Proteome changes after EROS (CYBC1) knockdown in primary human umbilical vein endothelial cells

Primary human umbilical vein endothelial cells were transfected with siRNA against EROS (CYBC1) or with a control siRNA, and whole-cell proteins were compared by label-free LC-MS/MS spectral counting. EROS is an ER-resident chaperone that is required for assembly and stability of the NOX2 (gp91phox/p22phox) NADPH oxidase, a source of reactive oxygen species used in redox signalling.

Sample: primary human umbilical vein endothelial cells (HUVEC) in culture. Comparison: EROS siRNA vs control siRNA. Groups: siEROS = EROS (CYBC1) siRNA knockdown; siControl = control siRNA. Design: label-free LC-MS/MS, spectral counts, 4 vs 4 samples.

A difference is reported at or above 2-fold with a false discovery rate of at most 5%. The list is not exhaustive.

Of 2308 proteins compared, 2 were higher and none lower in “siEROS” than in “siControl”.

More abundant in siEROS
gene_name,factor,consistent_replicates
RNF213,7.3x,4/4
STAT1,5.4x,4/4

STAT1 and the large E3 ligase RNF213, both higher after knockdown, are induced by interferon signalling. This points to an interferon-type response after EROS knockdown. Such responses can also be set off by siRNA transfection itself, and a second EROS siRNA would be needed to rule that out.